Title: OPG199 Serine proteinase inhibitor 2, Vaccinia virus

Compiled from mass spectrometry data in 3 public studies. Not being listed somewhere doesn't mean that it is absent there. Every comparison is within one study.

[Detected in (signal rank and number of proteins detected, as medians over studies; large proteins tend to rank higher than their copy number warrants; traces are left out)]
* HFFF-TERT fibroblasts (Homo sapiens with Vaccinia virus) — no. 580 of 7200 (1 study)

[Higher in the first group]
* vaccinia virus 4 h vs 18 h mock, in human HFFF-TERT fibroblasts: 7.2× (n=3)
* vaccinia virus 6 h vs 18 h mock, in human HFFF-TERT fibroblasts: 15× (n=3)
* vaccinia virus 8 h vs 18 h mock, in human HFFF-TERT fibroblasts: 17× (n=3)
* vaccinia virus 12 h vs 18 h mock, in human HFFF-TERT fibroblasts: 20× (n=3); this study has 2 more such comparisons
* vaccinia virus infection (18 h) vs mock, in human HFFF-TERT fibroblasts, cell-surface glycoprotein enrichment: 16× (n=2)
* vvDD-IL15 vaccinia virus infection vs mock, in human PANC-1 pancreatic carcinoma cells: 5.6× (n=4)
* vvDD-IL2 vaccinia virus infection vs mock, in human PANC-1 pancreatic carcinoma cells: 4.4× (n=4)